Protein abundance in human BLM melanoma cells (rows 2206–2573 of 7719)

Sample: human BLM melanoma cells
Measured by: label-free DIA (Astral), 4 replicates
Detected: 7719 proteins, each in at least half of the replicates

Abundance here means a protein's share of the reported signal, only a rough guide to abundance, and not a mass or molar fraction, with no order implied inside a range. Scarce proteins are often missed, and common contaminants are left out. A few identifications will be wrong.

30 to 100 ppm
symbol,accession,description
AAR2,Q9Y312,Protein AAR2 homolog
AATF,Q9NY61,Protein AATF
ABHD10,Q9NUJ1,"Palmitoyl-protein thioesterase ABHD10, mitochondrial"
ACD,Q96AP0,Adrenocortical dysplasia protein homolog
ACIN1,Q9UKV3,Apoptotic chromatin condensation inducer in the nucleus
ACOT1,Q86TX2,Acyl-coenzyme A thioesterase 1
ACOT9,Q9Y305,"Acyl-coenzyme A thioesterase 9, mitochondrial"
ACTR10,Q9NZ32,Actin-related protein 10
ADNP,Q9H2P0,Activity-dependent neuroprotector homeobox protein
AFDN,P55196,Afadin
AGK,Q53H12,"Acylglycerol kinase, mitochondrial"
AGL,P35573,Glycogen debranching enzyme
AK6,Q9Y3D8,Adenylate kinase isoenzyme 6
ALDH6A1,Q02252,"Methylmalonate-semialdehyde/malonate-semialdehyde dehydrogenase [acylating], mitochondrial"
ANKRD17,O75179,Ankyrin repeat domain-containing protein 17
ANLN,Q9NQW6,Anillin
ANPEP,P15144,Aminopeptidase N
AP3M1,Q9Y2T2,AP-3 complex subunit mu-1
APIP,Q96GX9,Methylthioribulose-1-phosphate dehydratase
APOL2,Q9BQE5,Apolipoprotein L2
ARFGAP2,Q8N6H7,ADP-ribosylation factor GTPase-activating protein 2
ARFGEF2,Q9Y6D5,Brefeldin A-inhibited guanine nucleotide-exchange protein 2
ARHGDIB,P52566,Rho GDP-dissociation inhibitor 2
ARID1A,O14497,AT-rich interactive domain-containing protein 1A
ASPH,Q12797,Aspartyl/asparaginyl beta-hydroxylase
ATAD3B,Q5T9A4,ATPase family AAA domain-containing protein 3B
ATG7,O95352,Ubiquitin-like modifier-activating enzyme ATG7
ATP1B1,P05026,Sodium/potassium-transporting ATPase subunit beta-1
ATP6AP1,Q15904,V-type proton ATPase subunit S1
ATP6V1E1,P36543,V-type proton ATPase subunit E 1
ATP6V1H,Q9UI12,V-type proton ATPase subunit H
AUP1,Q9Y679,Lipid droplet-regulating VLDL assembly factor AUP1
BAZ1B,Q9UIG0,Tyrosine-protein kinase BAZ1B
BCAS2,O75934,Pre-mRNA-splicing factor SPF27
BCAT2,O15382,"Branched-chain-amino-acid aminotransferase, mitochondrial"
BRD3,Q15059,Bromodomain-containing protein 3
BUD13,Q9BRD0,BUD13 homolog
CABP7,Q86V35,Calcium-binding protein 7
CAMK2G,Q13555,Calcium/calmodulin-dependent protein kinase type II subunit gamma
CBR3,O75828,Carbonyl reductase [NADPH] 3
CCDC43,Q96MW1,Coiled-coil domain-containing protein 43
CD2AP,Q9Y5K6,CD2-associated protein
CDC42EP1,Q00587,Cdc42 effector protein 1
CDCA8,Q53HL2,Borealin
CDIPT,O14735,CDP-diacylglycerol--inositol 3-phosphatidyltransferase
CDK4,P11802,Cyclin-dependent kinase 4
CEP170,Q5SW79,Centrosomal protein of 170 kDa
CFAP36,Q96G28,Cilia- and flagella-associated protein 36
CHAF1B,Q13112,Chromatin assembly factor 1 subunit B
CHCHD6,Q9BRQ6,MICOS complex subunit MIC25
CHERP,Q8IWX8,Calcium homeostasis endoplasmic reticulum protein
CIAO1,O76071,Probable cytosolic iron-sulfur protein assembly protein CIAO1
CIT,O14578,Citron Rho-interacting kinase
CLPP,Q16740,"ATP-dependent Clp protease proteolytic subunit, mitochondrial"
CLPX,O76031,"ATP-dependent clpX-like chaperone, mitochondrial"
CNN2,Q99439,Calponin-2
CNOT3,O75175,CCR4-NOT transcription complex subunit 3
CNTNAP4,Q9C0A0,Contactin-associated protein-like 4
COASY,Q13057,Bifunctional coenzyme A synthase
COIL,P38432,Coilin
COMMD2,Q86X83,COMM domain-containing protein 2
COPG2,Q9UBF2,Coatomer subunit gamma-2
COX7C,P15954,"Cytochrome c oxidase subunit 7C, mitochondrial"
CRIP1,P50238,Cysteine-rich protein 1
CRIP2,P52943,Cysteine-rich protein 2
CRNKL1,Q9BZJ0,Crooked neck-like protein 1
CRYBG1,Q9Y4K1,Beta/gamma crystallin domain-containing protein 1
CTSC,P53634,Dipeptidyl peptidase 1
CUL4A,Q13619,Cullin-4A
CWF19L1,Q69YN2,CWF19-like protein 1
CYRIB,Q9NUQ9,CYFIP-related Rac1 interactor B
DALRD3,Q5D0E6,DALR anticodon-binding domain-containing protein 3
DCTD,P32321,Deoxycytidylate deaminase
DDRGK1,Q96HY6,DDRGK domain-containing protein 1
DDX23,Q9BUQ8,Probable ATP-dependent RNA helicase DDX23
DDX50,Q9BQ39,ATP-dependent RNA helicase DDX50
DDX51,Q8N8A6,ATP-dependent RNA helicase DDX51
DDX52,Q9Y2R4,Probable ATP-dependent RNA helicase DDX52
DERL1,Q9BUN8,Derlin-1
DHRS7,Q9Y394,Dehydrogenase/reductase SDR family member 7
DHX37,Q8IY37,Probable ATP-dependent RNA helicase DHX37
DIAPH3,Q9NSV4,Protein diaphanous homolog 3
DIP2B,Q9P265,Disco-interacting protein 2 homolog B
DLG1,Q12959,Disks large homolog 1
DLG5,Q8TDM6,Disks large homolog 5
DNAJC2,Q99543,DnaJ homolog subfamily C member 2
DNAJC5,Q9H3Z4,DnaJ homolog subfamily C member 5
DNM1,Q05193,Dynamin-1
DYNLRB1,Q9NP97,Dynein light chain roadblock-type 1
ECE1,P42892,Endothelin-converting enzyme 1
ECI2,O75521,Enoyl-CoA delta isomerase 2
EED,O75530,Polycomb protein EED
EIF2B3,Q9NR50,Translation initiation factor eIF2B subunit gamma
EIF2B4,Q9UI10,Translation initiation factor eIF2B subunit delta
EIF4E2,O60573,Eukaryotic translation initiation factor 4E type 2
EIF4G3,O43432,Eukaryotic translation initiation factor 4 gamma 3
ELOVL1,Q9BW60,Very long chain fatty acid elongase 1
ELP3,Q9H9T3,Elongator complex protein 3
EMC1,Q8N766,ER membrane protein complex subunit 1
ERCC6L,Q2NKX8,DNA excision repair protein ERCC-6-like
ERG28,Q9UKR5,Ergosterol biosynthetic protein 28 homolog
ETHE1,O95571,"Persulfide dioxygenase ETHE1, mitochondrial"
EXOSC1,Q9Y3B2,Exosome complex component CSL4
EXOSC3,Q9NQT5,Exosome complex component RRP40
FAM32A,Q9Y421,Protein FAM32A
FAR1,Q8WVX9,Fatty acyl-CoA reductase 1
FHIP2A,Q5W0V3,FHF complex subunit HOOK interacting protein 2A
FHL1,Q13642,Four and a half LIM domains protein 1
FIP1L1,Q6UN15,Pre-mRNA 3'-end-processing factor FIP1
FKBP8,Q14318,Peptidyl-prolyl cis-trans isomerase FKBP8
FLOT1,O75955,Flotillin-1
FLOT2,Q14254,Flotillin-2
FMR1,Q06787,Fragile X messenger ribonucleoprotein 1
FSTL1,Q12841,Follistatin-related protein 1
FUNDC2,Q9BWH2,FUN14 domain-containing protein 2
GADD45GIP1,Q8TAE8,Large ribosomal subunit protein mL64
GATD1,Q8NB37,Glutamine amidotransferase-like class 1 domain-containing protein 1
GHITM,Q9H3K2,Growth hormone-inducible transmembrane protein
GINS4,Q9BRT9,DNA replication complex GINS protein SLD5
GIPC1,O14908,PDZ domain-containing protein GIPC1
GOLT1B,Q9Y3E0,Vesicle transport protein GOT1B
GPD1L,Q8N335,Glycerol-3-phosphate dehydrogenase 1-like protein
GSK3B,P49841,Glycogen synthase kinase-3 beta
GSR,P00390,"Glutathione reductase, mitochondrial"
GTF2B,Q00403,Transcription initiation factor IIB
GTPBP6,O43824,Putative GTP-binding protein 6
H2BC13/H2BC5/H2BC14/…,Q99880,Histone H2B type 1-L
HACL1,Q9UJ83,2-hydroxyacyl-CoA lyase 1
HAX1,O00165,HCLS1-associated protein X-1
HDHD5,Q9BXW7,Haloacid dehalogenase-like hydrolase domain-containing 5
HIBADH,P31937,"3-hydroxyisobutyrate dehydrogenase, mitochondrial"
HIRIP3,Q9BW71,HIRA-interacting protein 3
HLA-C,P10321,"HLA class I histocompatibility antigen, C alpha chain"
HMGCS1,Q01581,"Hydroxymethylglutaryl-CoA synthase, cytoplasmic"
HMGN2,P05204,Non-histone chromosomal protein HMG-17
HNRNPH2,P55795,Heterogeneous nuclear ribonucleoprotein H2
HS2ST1,Q7LGA3,Heparan sulfate 2-O-sulfotransferase 1
HSDL2,Q6YN16,Hydroxysteroid dehydrogenase-like protein 2
HSP90AB4P,Q58FF6,Putative heat shock protein HSP 90-beta 4
HSPA4L,O95757,Heat shock 70 kDa protein 4L
HTATSF1,O43719,17S U2 SnRNP complex component HTATSF1
IARS2,Q9NSE4,"Isoleucine--tRNA ligase, mitochondrial"
IDH3G,P51553,"Isocitrate dehydrogenase [NAD] subunit gamma, mitochondrial"
IGBP1,P78318,Immunoglobulin-binding protein 1
IGF2BP1,Q9NZI8,Insulin-like growth factor 2 mRNA-binding protein 1
ILVBL,A1L0T0,2-hydroxyacyl-CoA lyase 2
IMP3,Q9NV31,U3 small nucleolar ribonucleoprotein protein IMP3
INCENP,Q9NQS7,Inner centromere protein
ITGA2,P17301,Integrin alpha-2
KATNB1,Q9BVA0,Katanin p80 WD40 repeat-containing subunit B1
KCMF1,Q9P0J7,E3 ubiquitin-protein ligase KCMF1
KIAA1143,Q96AT1,Uncharacterized protein KIAA1143
KIF20A,O95235,Kinesin-like protein KIF20A
KIF23,Q02241,Kinesin-like protein KIF23
KRAS,P01116,GTPase KRas
LANCL2,Q9NS86,LanC-like protein 2
LARP7,Q4G0J3,La-related protein 7
LEMD2,Q8NC56,LEM domain-containing protein 2
LIN7C,Q9NUP9,Protein lin-7 homolog C
LMF2,Q9BU23,Lipase maturation factor 2
LRRC40,Q9H9A6,Leucine-rich repeat-containing protein 40
LSM12,Q3MHD2,Protein LSM12
LZTFL1,Q9NQ48,Leucine zipper transcription factor-like protein 1
MAK16,Q9BXY0,Protein MAK16 homolog
MARCHF5,Q9NX47,E3 ubiquitin-protein ligase MARCHF5
MAX,P61244,Protein max
MBD2,Q9UBB5,Methyl-CpG-binding domain protein 2
MCUR1,Q96AQ8,Mitochondrial calcium uniporter regulator 1
MED6,O75586,Mediator of RNA polymerase II transcription subunit 6
MEPCE,Q7L2J0,7SK snRNA methylphosphate capping enzyme
MGST1,P10620,Microsomal glutathione S-transferase 1
MIA2,Q96PC5,Melanoma inhibitory activity protein 2
MID1,O15344,E3 ubiquitin-protein ligase Midline-1
MLF2,Q15773,Myeloid leukemia factor 2
MMAB,Q96EY8,Corrinoid adenosyltransferase MMAB
MOB4,Q9Y3A3,MOB-like protein phocein
MORF4L2,Q15014,Mortality factor 4-like protein 2
MPHOSPH6,Q99547,M-phase phosphoprotein 6
MRPL12,P52815,Large ribosomal subunit protein bL12m
MRPL13,Q9BYD1,Large ribosomal subunit protein uL13m
MRPL2,Q5T653,Large ribosomal subunit protein uL2m
MRPL23,Q16540,Large ribosomal subunit protein uL23m
MRPL28,Q13084,Large ribosomal subunit protein bL28m
MRPL30,Q8TCC3,Large ribosomal subunit protein uL30m
MRPL4,Q9BYD3,Large ribosomal subunit protein uL4m
MRPL46,Q9H2W6,Large ribosomal subunit protein mL46
MRPL48,Q96GC5,Large ribosomal subunit protein mL48
MRPL58,Q14197,Large ribosomal subunit protein mL62
MRPS14,O60783,Small ribosomal subunit protein uS14m
MRPS15,P82914,Small ribosomal subunit protein uS15m
MRPS5,P82675,Small ribosomal subunit protein uS5m
MT-ND2,P03891,NADH-ubiquinone oxidoreductase chain 2
MTX2,O75431,Metaxin-2
MYL3/MYL1,P08590,Myosin light chain 3
MYO6,Q9UM54,Unconventional myosin-VI
NCAPG2,Q86XI2,Condensin-2 complex subunit G2
NCSTN,Q92542,Nicastrin
NDUFAF2,Q8N183,NADH dehydrogenase [ubiquinone] 1 alpha subcomplex assembly factor 2
NDUFB5,O43674,"NADH dehydrogenase [ubiquinone] 1 beta subcomplex subunit 5, mitochondrial"
NDUFS4,O43181,"NADH dehydrogenase [ubiquinone] iron-sulfur protein 4, mitochondrial"
NEK9,Q8TD19,Serine/threonine-protein kinase Nek9
NELFB,Q8WX92,Negative elongation factor B
NELFCD,Q8IXH7,Negative elongation factor C/D
NFKB1,P19838,Nuclear factor NF-kappa-B p105 subunit
NFS1,Q9Y697,Cysteine desulfurase
NIF3L1,Q9GZT8,NIF3-like protein 1
NLE1,Q9NVX2,Notchless protein homolog 1
NOL9,Q5SY16,Polynucleotide 5'-hydroxyl-kinase NOL9
NQO2,P16083,Ribosyldihydronicotinamide dehydrogenase [quinone]
NSRP1,Q9H0G5,Nuclear speckle splicing regulatory protein 1
NT5DC1,Q5TFE4,5'-nucleotidase domain-containing protein 1
NTMT1,Q9BV86,N-terminal Xaa-Pro-Lys N-methyltransferase 1
NUP43,Q8NFH3,Nucleoporin Nup43
NXT2,Q9NPJ8,NTF2-related export protein 2
OGFR,Q9NZT2,Opioid growth factor receptor
OPTN,Q96CV9,Optineurin
ORC3,Q9UBD5,Origin recognition complex subunit 3
OSGEP,Q9NPF4,tRNA N6-adenosine threonylcarbamoyltransferase
PACSIN3,Q9UKS6,Protein kinase C and casein kinase substrate in neurons protein 3
PAF1,Q8N7H5,RNA polymerase II-associated factor 1 homolog
PAIP2,Q9BPZ3,Polyadenylate-binding protein-interacting protein 2
PAK4,O96013,Serine/threonine-protein kinase PAK 4
PAPSS1,O43252,Bifunctional 3'-phosphoadenosine 5'-phosphosulfate synthase 1
PATL1,Q86TB9,Protein PAT1 homolog 1
PAXX,Q9BUH6,Protein PAXX
PCF11,O94913,Pre-mRNA cleavage complex 2 protein Pcf11
PCID2,Q5JVF3,PCI domain-containing protein 2
PDCD2L,Q9BRP1,Programmed cell death protein 2-like
PDS5A,Q29RF7,Sister chromatid cohesion protein PDS5 homolog A
PFDN6,O15212,Prefoldin subunit 6
PGP,A6NDG6,Glycerol-3-phosphate phosphatase
PHIP,Q8WWQ0,PH-interacting protein
PHLDA2,Q53GA4,Pleckstrin homology-like domain family A member 2
PICALM,Q13492,Phosphatidylinositol-binding clathrin assembly protein
PIGT,Q969N2,GPI-anchor transamidase component PIGT
PITRM1,Q5JRX3,"Presequence protease, mitochondrial"
PLGRKT,Q9HBL7,Plasminogen receptor (KT)
PLK1,P53350,Serine/threonine-protein kinase PLK1
POLR1B,Q9H9Y6,DNA-directed RNA polymerase I subunit RPA2
POLRMT,O00411,"DNA-directed RNA polymerase, mitochondrial"
POP1,Q99575,Ribonucleases P/MRP protein subunit POP1
PPIL4,Q8WUA2,Peptidyl-prolyl cis-trans isomerase-like 4
PPM1A,P35813,Protein phosphatase 1A
PPP1R10,Q96QC0,Serine/threonine-protein phosphatase 1 regulatory subunit 10
PPP1R2/PPP1R2B,P41236,Protein phosphatase inhibitor 2
PPP1R8,Q12972,Nuclear inhibitor of protein phosphatase 1
PPP3R1,P63098,Calcineurin subunit B type 1
PPP4R1,Q8TF05,Serine/threonine-protein phosphatase 4 regulatory subunit 1
PPP6R3,Q5H9R7,Serine/threonine-protein phosphatase 6 regulatory subunit 3
PPT1,P50897,Palmitoyl-protein thioesterase 1
PRCP,P42785,Lysosomal Pro-X carboxypeptidase
PRKAG1,P54619,5'-AMP-activated protein kinase subunit gamma-1
PRKCA,P17252,Protein kinase C alpha type
PRKRA,O75569,Interferon-inducible double-stranded RNA-dependent protein kinase activator A
PRP4K,Q13523,Serine/threonine-protein kinase PRP4 homolog
PRPS2,P11908,Ribose-phosphate pyrophosphokinase 2
PRRC2A,P48634,Protein PRRC2A
PTGR1,Q14914,Prostaglandin reductase 1
PTTG1IP,P53801,Pituitary tumor-transforming gene 1 protein-interacting protein
PUS1,Q9Y606,Pseudouridylate synthase 1 homolog
PVR,P15151,Poliovirus receptor
PYCR2,Q96C36,Pyrroline-5-carboxylate reductase 2
RAB11A,P62491,Ras-related protein Rab-11A
RAB3GAP1,Q15042,Rab3 GTPase-activating protein catalytic subunit
RAD21,O60216,Double-strand-break repair protein rad21 homolog
RASA1,P20936,Ras GTPase-activating protein 1
RAVER1,Q8IY67,Ribonucleoprotein PTB-binding 1
RBIS,Q8N0T1,Ribosomal biogenesis factor
RBM10,P98175,RNA-binding protein 10
RBM27,Q9P2N5,RNA-binding protein 27
RBM4,Q9BWF3,RNA-binding protein 4
RBM42,Q9BTD8,RNA-binding protein 42
RBMXL1,Q96E39,"RNA binding motif protein, X-linked-like-1"
RCN3,Q96D15,Reticulocalbin-3
RFC4,P35249,Replication factor C subunit 4
RGS10,O43665,Regulator of G-protein signaling 10
RHOC,P08134,Rho-related GTP-binding protein RhoC
RIF1,Q5UIP0,Telomere-associated protein RIF1
RIOK1,Q9BRS2,Serine/threonine-protein kinase RIO1
RIOX1,Q9H6W3,Ribosomal oxygenase 1
RNF40,O75150,E3 ubiquitin-protein ligase BRE1B
RNPEP,Q9H4A4,Aminopeptidase B
RPP40,O75818,Ribonuclease P protein subunit p40
RPRD1A,Q96P16,Regulation of nuclear pre-mRNA domain-containing protein 1A
RRAGB/RRAGA,Q5VZM2,Ras-related GTP-binding protein B
RRAGC/RRAGD,Q9HB90,Ras-related GTP-binding protein C
RRAS,P10301,Ras-related protein R-Ras
RRP15,Q9Y3B9,RRP15-like protein
RRP7A,Q9Y3A4,Ribosomal RNA-processing protein 7 homolog A
RUFY1,Q96T51,RUN and FYVE domain-containing protein 1
SARM1,Q6SZW1,NAD(+) hydrolase SARM1
SCAF4,O95104,SR-related and CTD-associated factor 4
SCO2,O43819,"Protein SCO2 homolog, mitochondrial"
SCRIB,Q14160,Protein scribble homolog
SDF2L1,Q9HCN8,Stromal cell-derived factor 2-like protein 1
SEC16A,O15027,Protein transport protein Sec16A
SEPTIN10,Q9P0V9,Septin-10
SEPTIN8,Q92599,Septin-8
SERPINB8,P50452,Serpin B8
SFT2D2,O95562,Vesicle transport protein SFT2B
SFXN3,Q9BWM7,Sideroflexin-3
SH3GLB1,Q9Y371,Endophilin-B1
SH3GLB2,Q9NR46,Endophilin-B2
SKIC8,Q9GZS3,Superkiller complex protein 8
SLC25A10,Q9UBX3,Mitochondrial dicarboxylate carrier
SLC35F6,Q8N357,Solute carrier family 35 member F6
SLC4A1AP,Q9BWU0,Kanadaptin
SLFN11,Q7Z7L1,Schlafen family member 11
SLK,Q9H2G2,STE20-like serine/threonine-protein kinase
SLX9,Q9NSI2,Ribosome biogenesis protein SLX9 homolog
SMARCA4,P51532,SWI/SNF-related matrix-associated actin-dependent regulator of chromatin subfamily A member 4
SMARCC2,Q8TAQ2,SWI/SNF complex subunit SMARCC2
SMYD5,Q6GMV2,Protein-lysine N-trimethyltransferase SMYD5
SNAP23,O00161,Synaptosomal-associated protein 23
SPTY2D1,Q68D10,Protein SPT2 homolog
SRA1,Q9HD15,Steroid receptor RNA activator 1
SRBD1,Q8N5C6,S1 RNA-binding domain-containing protein 1
SRP68,Q9UHB9,Signal recognition particle subunit SRP68
STAG2,Q8N3U4,Cohesin subunit SA-2
STK10,O94804,Serine/threonine-protein kinase 10
STOM,P27105,Stomatin
SUN1,O94901,SUN domain-containing protein 1
SUPV3L1,Q8IYB8,"ATP-dependent RNA helicase SUPV3L1, mitochondrial"
SYF2,O95926,Pre-mRNA-splicing factor SYF2
TBC1D23,Q9NUY8,TBC1 domain family member 23
TBC1D5,Q92609,TBC1 domain family member 5
TBCD,Q9BTW9,Tubulin-specific chaperone D
TFB2M,Q9H5Q4,"Dimethyladenosine transferase 2, mitochondrial"
TGM2,P21980,Protein-glutamine gamma-glutamyltransferase 2
TGOLN2,O43493,Trans-Golgi network integral membrane protein 2
THAP12,O43422,52 kDa repressor of the inhibitor of the protein kinase
THOC2,Q8NI27,THO complex subunit 2
THUMPD3,Q9BV44,tRNA (guanine(6)-N(2))-methyltransferase THUMP3
TMEM41B,Q5BJD5,Transmembrane protein 41B
TMEM97,Q5BJF2,Sigma intracellular receptor 2
TNKS1BP1,Q9C0C2,182 kDa tankyrase-1-binding protein
TOMM22,Q9NS69,Mitochondrial import receptor subunit TOM22 homolog
TOR1AIP1,Q5JTV8,Torsin-1A-interacting protein 1
TRAPPC13,A5PLN9,Trafficking protein particle complex subunit 13
TRIP6,Q15654,Thyroid receptor-interacting protein 6
TRMT6,Q9UJA5,tRNA (adenine(58)-N(1))-methyltransferase non-catalytic subunit TRM6
TUBAL3,A6NHL2,Tubulin alpha chain-like 3
UBA3,Q8TBC4,NEDD8-activating enzyme E1 catalytic subunit
UBE2G2,P60604,Ubiquitin-conjugating enzyme E2 G2
UBE2R2,Q712K3,Ubiquitin-conjugating enzyme E2 R2
UBE4A,Q14139,Ubiquitin conjugation factor E4 A
UBR5,O95071,E3 ubiquitin-protein ligase UBR5
UFL1,O94874,E3 UFM1-protein ligase 1
UNG,P13051,Uracil-DNA glycosylase
UQCR10,Q9UDW1,Cytochrome b-c1 complex subunit 9
USP24,Q9UPU5,Ubiquitin carboxyl-terminal hydrolase 24
UTRN,P46939,Utrophin
VPS45,Q9NRW7,Vacuolar protein sorting-associated protein 45
WDHD1,O75717,WD repeat and HMG-box DNA-binding protein 1
WDR46,O15213,WD repeat-containing protein 46
WDR75,Q8IWA0,WD repeat-containing protein 75
XAB2,Q9HCS7,Pre-mRNA-splicing factor SYF1
XPO7,Q9UIA9,Exportin-7
YIPF4,Q9BSR8,Protein YIPF4
YLPM1,P49750,YLP motif-containing protein 1
YME1L1,Q96TA2,ATP-dependent zinc metalloprotease YME1L1
ZBTB11,O95625,Zinc finger and BTB domain-containing protein 11
ZC3H7A,Q8IWR0,Zinc finger CCCH domain-containing protein 7A
ZC3HAV1L,Q96H79,Zinc finger CCCH-type antiviral protein 1-like
ZFP91,Q96JP5,E3 ubiquitin-protein ligase ZFP91
ZMAT2,Q96NC0,Zinc finger matrin-type protein 2
ZNF593,O00488,Zinc finger protein 593
ZSCAN26,Q16670,Zinc finger and SCAN domain-containing protein 26